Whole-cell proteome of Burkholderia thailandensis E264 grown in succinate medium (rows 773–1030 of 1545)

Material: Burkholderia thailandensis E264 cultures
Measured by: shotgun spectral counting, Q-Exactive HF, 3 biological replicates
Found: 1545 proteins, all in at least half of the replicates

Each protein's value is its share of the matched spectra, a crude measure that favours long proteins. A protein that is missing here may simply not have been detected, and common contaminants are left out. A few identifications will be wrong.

773. WP_025369997.1 – GNAT family N-acetyltransferase — 0.026%
774. WP_009892329.1 – DNA polymerase III subunit alpha — 0.026%
775. WP_009891574.1 – bifunctional (p)ppGpp synthetase/guanosine-3',5'-bis(diphosphate) 3'-pyrophosphohydrolase — 0.026%
776. WP_009895722.1 – NAD(P)/FAD-dependent oxidoreductase — 0.026%
777. WP_009896840.1 – GNAT family N-acetyltransferase — 0.025%
778. WP_009892136.1 – enoyl-CoA hydratase — 0.025%
779. WP_009889862.1 – lytic murein transglycosylase B — 0.025%
780. WP_009888447.1 – protein-disulfide reductase DsbD — 0.025%
781. WP_009893588.1 – polyphosphate kinase — 0.025%
782. WP_009889596.1 – glycosyltransferase family 2 protein — 0.025%
783. WP_009891123.1 – arginine deiminase — 0.025%
784. WP_009892436.1 – response regulator — 0.025%
785. WP_025369802.1 – BON domain-containing protein — 0.025%
786. WP_011401740.1 – SPOR domain-containing protein — 0.025%
787. WP_009892602.1 – bifunctional phosphopantothenoylcysteine decarboxylase/phosphopantothenate--cysteine ligase CoaBC — 0.025%
788. WP_009893244.1 – fumarylacetoacetate hydrolase family protein — 0.025%
789. WP_004186402.1 – NADH-quinone oxidoreductase subunit B — 0.025%
790. WP_009890436.1 – type I methionyl aminopeptidase — 0.025%
791. WP_009897544.1 – molybdopterin-dependent oxidoreductase — 0.025%
792. WP_009897442.1 – zinc-dependent alcohol dehydrogenase family protein — 0.025%
793. pdxH – Pyridoxine/pyridoxamine 5'-phosphate oxidase — 0.025%
794. WP_025988595.1 – efflux RND transporter periplasmic adaptor subunit — 0.025%
795. WP_009891810.1 – UvrD-helicase domain-containing protein — 0.025%
796. tatA – Sec-independent protein translocase protein TatA — 0.025%
797. WP_009890017.1 – signal peptidase I — 0.025%
798. gpsA – Glycerol-3-phosphate dehydrogenase [NAD(P)+] — 0.025%
799. WP_009892345.1 – glycoside hydrolase family 15 protein — 0.025%
800. WP_009896344.1 – acetyl/propionyl/methylcrotonyl-CoA carboxylase subunit alpha — 0.025%
801. WP_009889415.1 – homogentisate 1,2-dioxygenase — 0.025%
802. WP_025369312.1 – cysteine synthase family protein — 0.024%
803. WP_009894173.1 – methylisocitrate lyase — 0.024%
804. WP_009890426.1 – cell division protein FtsZ — 0.024%
805. WP_009895858.1 – SPOR domain-containing protein — 0.024%
806. WP_009896550.1 – hypothetical protein [pseudomallei group] — 0.024%
807. WP_009895621.1 – glycosyltransferase family 4 protein — 0.024%
808. metN – Methionine import ATP-binding protein MetN — 0.024%
809. WP_009892765.1 – 5-(carboxyamino)imidazole ribonucleotide synthase — 0.024%
810. WP_009892385.1 – DUF4399 domain-containing protein — 0.024%
811. WP_009894053.1 – hypothetical protein — 0.024%
812. WP_009889086.1 – amino acid ABC transporter ATP-binding protein — 0.024%
813. hisG – ATP phosphoribosyltransferase — 0.024%
814. WP_025370139.1 – peptidoglycan DD-metalloendopeptidase family protein — 0.024%
815. WP_009895299.1 – BON domain-containing protein — 0.024%
816. murG – UDP-N-acetylglucosamine--N-acetylmuramyl-(pentapeptide) pyrophosphoryl-undecaprenol N-acetylglucosamine transferase — 0.024%
817. WP_009894483.1 – replication initiation protein — 0.024%
818. WP_009888606.1 – type VI secretion system-associated protein TagF — 0.024%
819. dapE – Succinyl-diaminopimelate desuccinylase — 0.024%
820. murD – UDP-N-acetylmuramoylalanine--D-glutamate ligase — 0.024%
821. WP_009889226.1 – FAD-binding protein — 0.023%
822. WP_009889675.1 – riboflavin synthase — 0.023%
823. WP_009893901.1 – glucose-1-phosphate cytidylyltransferase — 0.023%
824. WP_009890627.1 – bifunctional ADP-dependent NAD(P)H-hydrate dehydratase/NAD(P)H-hydrate epimerase — 0.023%
825. WP_009891789.1 – type VI secretion system tip protein VgrG — 0.023%
826. WP_009888736.1 – long-chain fatty acid--CoA ligase — 0.023%
827. WP_009891912.1 – transcription elongation factor GreA — 0.023%
828. WP_025404191.1 – autotransporter domain-containing protein — 0.023%
829. WP_009890120.1 – gamma-glutamyl-gamma-aminobutyrate hydrolase family protein — 0.023%
830. WP_009897683.1 – enoyl-ACP reductase FabI — 0.022%
831. WP_009895855.1 – acetyl-CoA carboxylase, carboxyltransferase subunit beta — 0.022%
832. WP_009893241.1 – hypothetical protein — 0.022%
833. kdsB – 3-deoxy-manno-octulosonate cytidylyltransferase — 0.022%
834. WP_009890402.1 – alanine racemase — 0.022%
835. WP_009888974.1 – RNB domain-containing ribonuclease — 0.022%
836. WP_006025620.1 – DNA-directed RNA polymerase subunit omega — 0.022%
837. WP_009893757.1 – type VI secretion system membrane subunit TssM — 0.022%
838. folD – Bifunctional protein FolD — 0.022%
839. WP_009888449.1 – porphobilinogen synthase — 0.022%
840. WP_009894728.1 – type VI secretion system contractile sheath small subunit — 0.022%
841. WP_154660012.1 – MucB/RseB C-terminal domain-containing protein, partial — 0.022%
842. accA-2 – Acetyl-coenzyme A carboxylase carboxyl transferase subunit alpha 2 — 0.022%
843. WP_009888735.1 – molybdopterin oxidoreductase family protein — 0.022%
844. WP_009895704.1 – organic hydroperoxide resistance protein — 0.022%
845. WP_009894093.1 – 4-aminobutyrate--2-oxoglutarate transaminase — 0.022%
846. WP_009895497.1 – aldehyde dehydrogenase family protein — 0.022%
847. WP_009894059.1 – fatty acyl-AMP ligase — 0.022%
848. WP_009890130.1 – ATP-dependent RNA helicase HrpA — 0.022%
849. WP_009888675.1 – aminopeptidase P family protein — 0.022%
850. WP_009891104.1 – acyl-CoA synthetase — 0.022%
851. WP_009896349.1 – DUF2827 domain-containing protein — 0.021%
852. WP_009893005.1 – FHA domain-containing protein — 0.021%
853. proB – Glutamate 5-kinase — 0.021%
854. WP_009890591.1 – MEKHLA domain-containing protein — 0.021%
855. WP_009894578.1 – serine acetyltransferase — 0.021%
856. WP_006026072.1 – 3-hydroxyacyl-ACP dehydratase FabZ — 0.021%
857. WP_009889411.1 – MBL fold metallo-hydrolase — 0.021%
858. leuD – 3-isopropylmalate dehydratase small subunit — 0.021%
859. WP_009892347.1 – T3SS transcriptional regulator BspR — 0.021%
860. WP_009891292.1 – YeaH/YhbH family protein — 0.021%
861. WP_004194344.1 – 50S ribosomal protein L21 — 0.021%
862. WP_009889957.1 – DNA recombination protein RmuC — 0.021%
863. WP_009890329.1 – phosphoserine transaminase — 0.021%
864. WP_009895813.1 – aldolase — 0.021%
865. WP_009889403.1 – acyl-CoA dehydrogenase — 0.021%
866. WP_009892887.1 – PhoH family protein — 0.021%
867. rlmD – 23S rRNA (uracil(1939)-C(5))-methyltransferase RlmD — 0.021%
868. WP_009896998.1 – DUF2760 domain-containing protein — 0.021%
869. WP_009897293.1 – arylamine N-acetyltransferase — 0.021%
870. WP_009895387.1 – ATP-binding cassette domain-containing protein — 0.021%
871. WP_009894595.1 – 3-oxoadipate enol-lactonase — 0.021%
872. WP_011401503.1 – alpha/beta fold hydrolase — 0.021%
873. WP_009890869.1 – 30S ribosomal protein S12 methylthiotransferase RimO — 0.021%
874. WP_009895072.1 – class I SAM-dependent methyltransferase — 0.021%
875. WP_009891770.1 – type VI secretion system tip protein VgrG — 0.021%
876. WP_011402563.1 – penicillin-binding protein 1A — 0.021%
877. minC – Probable septum site-determining protein MinC — 0.021%
878. WP_011401984.1 – outer membrane protein assembly factor BamE — 0.02%
879. WP_011400984.1 – bifunctional tetrahydrofolate synthase/dihydrofolate synthase — 0.02%
880. WP_009891412.1 – 23S rRNA (guanosine(2251)-2'-O)-methyltransferase RlmB — 0.02%
881. WP_009888562.1 – Nif3-like dinuclear metal center hexameric protein — 0.02%
882. WP_156529977.1 – pseudouridine synthase — 0.02%
883. WP_009892164.1 – NADH-quinone oxidoreductase subunit J — 0.02%
884. WP_009889190.1 – YceI family protein — 0.02%
885. WP_004185707.1 – transcription antitermination factor NusB — 0.02%
886. WP_009888520.1 – ABC transporter ATP-binding protein — 0.02%
887. WP_009890118.1 – N-formylglutamate deformylase — 0.02%
888. WP_009889204.1 – hydrogen peroxide-inducible genes activator — 0.02%
889. WP_011400943.1 – glycosyltransferase — 0.02%
890. WP_009892598.1 – bifunctional riboflavin kinase/FAD synthetase — 0.02%
891. WP_009892858.1 – DEAD/DEAH box helicase — 0.02%
892. WP_025369533.1 – L-aspartate oxidase — 0.02%
893. WP_009896692.1 – CoA transferase — 0.02%
894. WP_011402463.1 – ShlB/FhaC/HecB family hemolysin secretion/activation protein — 0.02%
895. WP_009897915.1 – enoyl-CoA hydratase — 0.02%
896. WP_009894242.1 – hypothetical protein — 0.02%
897. lpxB – Lipid-A-disaccharide synthase — 0.02%
898. nuoC – NADH-quinone oxidoreductase subunit C — 0.02%
899. WP_009895467.1 – catechol 1,2-dioxygenase — 0.02%
900. WP_025404064.1 – methyl-accepting chemotaxis protein — 0.02%
901. WP_004189973.1 – bifunctional demethylmenaquinone methyltransferase/2-methoxy-6-polyprenyl-1,4-benzoquinol methylase UbiE — 0.02%
902. WP_009909122.1 – dipeptide ABC transporter ATP-binding protein — 0.019%
903. WP_009889184.1 – MlaD family protein — 0.019%
904. WP_009896858.1 – PAS domain S-box protein — 0.019%
905. WP_009894895.1 – methyltransferase — 0.019%
906. WP_009893825.1 – MBL fold metallo-hydrolase — 0.019%
907. WP_011402559.1 – outer membrane beta-barrel protein — 0.019%
908. WP_009893788.1 – 2-aminoethylphosphonate aminotransferase — 0.019%
909. WP_011401669.1 – hypothetical protein [pseudomallei group] — 0.019%
910. WP_009894074.1 – purine nucleoside permease — 0.019%
911. WP_009891719.1 – methyltransferase domain-containing protein — 0.018%
912. WP_025369336.1 – molybdopterin molybdotransferase MoeA — 0.018%
913. WP_009892252.1 – two-component system response regulator KdpE — 0.018%
914. WP_009895623.1 – FKBP-type peptidyl-prolyl cis-trans isomerase — 0.018%
915. WP_009894527.1 – acetoacetate decarboxylase — 0.018%
916. WP_009893479.1 – NAD(P)/FAD-dependent oxidoreductase — 0.018%
917. panC – Pantothenate synthetase — 0.018%
918. WP_025369770.1 – hypothetical protein — 0.018%
919. ruvB – Holliday junction branch migration complex subunit RuvB — 0.018%
920. WP_009893952.1 – MotA/TolQ/ExbB proton channel family protein — 0.018%
921. WP_009892373.1 – RidA family protein — 0.018%
922. WP_009890135.1 – rhodanese-like domain-containing protein — 0.018%
923. WP_004186076.1 – cell division topological specificity factor MinE — 0.018%
924. WP_009889704.1 – DNA translocase FtsK — 0.018%
925. WP_004196460.1 – cold-shock protein — 0.018%
926. WP_009893048.1 – RNA polymerase factor sigma-54 — 0.018%
927. WP_009893101.1 – DNA-binding protein YbiB — 0.018%
928. hpnN – Hopanoid transporter HpnN — 0.018%
929. WP_009888560.1 – Do family serine endopeptidase — 0.018%
930. WP_009895931.1 – glycoside hydrolase family 3 C-terminal domain-containing protein — 0.018%
931. kup – Probable potassium transport system protein Kup — 0.018%
932. WP_009897476.1 – alpha-2-macroglobulin — 0.017%
933. WP_009890882.1 – DUF6013 family protein — 0.017%
934. WP_004195225.1 – HPr(Ser) kinase/phosphatase — 0.017%
935. WP_009897715.1 – L-histidine N(alpha)-methyltransferase — 0.017%
936. upp – Uracil phosphoribosyltransferase — 0.017%
937. WP_025369611.1 – lipoprotein insertase outer membrane protein LolB — 0.017%
938. WP_038708065.1 – UbiH/UbiF family hydroxylase — 0.017%
939. WP_009892528.1 – DUF934 domain-containing protein — 0.017%
940. infA – Translation initiation factor IF-1 — 0.017%
941. WP_009889375.1 – cell envelope integrity protein TolA — 0.017%
942. WP_154660017.1 – hypothetical protein — 0.017%
943. WP_009893648.1 – LysR family transcriptional regulator — 0.017%
944. WP_009889309.1 – capsule polysaccharide export protein — 0.017%
945. WP_009890658.1 – Dabb family protein — 0.017%
946. WP_009894479.1 – AAA family ATPase — 0.017%
947. WP_009894048.1 – aminotransferase — 0.017%
948. WP_009892260.1 – potassium-transporting ATPase subunit KdpA — 0.017%
949. WP_009890331.1 – glycosyltransferase — 0.017%
950. WP_009888599.1 – type VI secretion system baseplate subunit TssF — 0.017%
951. WP_009894062.1 – GntR family transcriptional regulator — 0.017%
952. WP_009897731.1 – porin — 0.017%
953. WP_009893469.1 – ABC transporter ATP-binding protein — 0.017%
954. WP_009889575.1 – bifunctional pyr operon transcriptional regulator/uracil phosphoribosyltransferase PyrR — 0.017%
955. WP_009895746.1 – DNA primase — 0.017%
956. WP_009890835.1 — 0.017%
957. WP_009894526.1 – 3-hydroxybutyrate dehydrogenase — 0.017%
958. WP_009892896.1 – glycine--tRNA ligase subunit alpha — 0.017%
959. WP_009896969.1 – carboxypeptidase regulatory-like domain-containing protein — 0.017%
960. WP_009894525.1 – patatin-like phospholipase family protein — 0.017%
961. WP_009892446.1 – porin — 0.017%
962. WP_009894207.1 – peptide ABC transporter substrate-binding protein — 0.017%
963. WP_009892137.1 – histidine phosphatase family protein — 0.017%
964. WP_009897230.1 – ABC transporter substrate-binding protein — 0.017%
965. WP_009895064.1 – PaaI family thioesterase — 0.017%
966. WP_038707831.1 – N-acetylmuramoyl-L-alanine amidase — 0.017%
967. WP_009889758.1 – bifunctional (p)ppGpp synthetase/guanosine-3',5'-bis(diphosphate) 3'-pyrophosphohydrolase — 0.017%
968. WP_009889956.1 – D-glycerate dehydrogenase — 0.016%
969. rpmF – Large ribosomal subunit protein bL32 — 0.016%
970. WP_009897217.1 – hypothetical protein — 0.016%
971. WP_161654448.1 – PTS sugar transporter subunit IIA — 0.016%
972. WP_009892889.1 – rRNA maturation RNase YbeY — 0.016%
973. WP_009889608.1 – Kdo hydroxylase family protein — 0.016%
974. WP_009907064.1 – hypothetical protein — 0.016%
975. WP_025369307.1 – adenylyl-sulfate kinase — 0.016%
976. WP_009895389.1 – HlyD family efflux transporter periplasmic adaptor subunit — 0.016%
977. WP_009892562.1 – DUF2278 family protein — 0.016%
978. WP_009891648.1 – DUF4136 domain-containing protein — 0.016%
979. nadA – Quinolinate synthase — 0.016%
980. WP_009894908.1 – ATP-dependent RNA helicase DbpA — 0.016%
981. WP_009891794.1 – type VI secretion system baseplate subunit TssF — 0.016%
982. zapD – Cell division protein ZapD — 0.016%
983. WP_009888514.1 – VacJ family lipoprotein — 0.016%
984. WP_009896642.1 – DEAD/DEAH box helicase — 0.016%
985. WP_009893047.1 – LPS export ABC transporter ATP-binding protein — 0.016%
986. WP_009894260.1 – aspartate aminotransferase family protein — 0.016%
987. WP_009891298.1 – ribokinase — 0.016%
988. WP_009890765.1 – Rrf2 family transcriptional regulator — 0.016%
989. WP_009891432.1 – AMP-binding protein — 0.016%
990. BTH_I2220 – Nucleoid-associated protein BTH_I2220 — 0.016%
991. WP_009889125.1 – glutathione S-transferase N-terminal domain-containing protein — 0.016%
992. WP_009891650.1 – CHASE2 domain-containing protein — 0.016%
993. WP_009890313.1 – sulfotransferase family 2 domain-containing protein — 0.016%
994. WP_009891956.1 – malonate decarboxylase subunit alpha — 0.016%
995. WP_025369373.1 – class I SAM-dependent methyltransferase — 0.016%
996. WP_011402489.1 – transglycosylase SLT domain-containing protein — 0.016%
997. WP_004199844.1 – 50S ribosomal protein L36 — 0.016%
998. WP_011402255.1 – penicillin-binding protein 1A — 0.016%
999. WP_009893912.1 – hypothetical protein — 0.016%
1000. WP_009891493.1 – EmrA/EmrK family multidrug efflux transporter periplasmic adaptor subunit — 0.016%
1001. WP_009891611.1 – MFS transporter — 0.016%
1002. WP_009890221.1 – cupin domain-containing protein — 0.016%
1003. WP_009890819.1 – helix-turn-helix domain-containing protein — 0.016%
1004. WP_009893035.1 – formyltetrahydrofolate deformylase — 0.016%
1005. WP_009891923.1 – hydroxyacylglutathione hydrolase — 0.016%
1006. WP_009891975.1 – DUF4214 domain-containing protein — 0.015%
1007. WP_009895395.1 – universal stress protein — 0.015%
1008. WP_009890139.1 – exodeoxyribonuclease III — 0.015%
1009. WP_009909979.1 – histidinol-phosphate transaminase — 0.015%
1010. WP_009896797.1 – pyridoxal-phosphate dependent enzyme — 0.015%
1011. WP_009890728.1 – DUF47 domain-containing protein — 0.015%
1012. WP_009888451.1 – ribosome biogenesis GTP-binding protein YihA/YsxC — 0.015%
1013. WP_009892691.1 – pirin family protein — 0.015%
1014. cmk – Cytidylate kinase — 0.015%
1015. WP_009888661.1 – Grx4 family monothiol glutaredoxin — 0.015%
1016. WP_009893567.1 – response regulator transcription factor — 0.015%
1017. WP_009892145.1 – acyl-CoA dehydrogenase — 0.015%
1018. WP_009890691.1 – asparaginase — 0.014%
1019. WP_009894080.1 – selenide, water dikinase SelD — 0.014%
1020. WP_009896424.1 – glutathione S-transferase — 0.014%
1021. WP_009889370.1 – tol-pal system protein YbgF — 0.014%
1022. WP_009892364.1 – spermidine synthase — 0.014%
1023. WP_009893335.1 – nitronate monooxygenase family protein — 0.014%
1024. WP_009897921.1 – acyl-CoA dehydrogenase family protein — 0.014%
1025. WP_009893190.1 – ATP-binding protein — 0.014%
1026. WP_009893307.1 – sulfate ABC transporter substrate-binding protein — 0.014%
1027. WP_009889236.1 – carbon-nitrogen hydrolase family protein — 0.014%
1028. WP_009894339.1 – NAD(P)-dependent oxidoreductase — 0.014%
1029. WP_009892733.1 – zinc ABC transporter substrate-binding protein — 0.014%
1030. WP_009893586.1 – NAD(P)-dependent alcohol dehydrogenase — 0.014%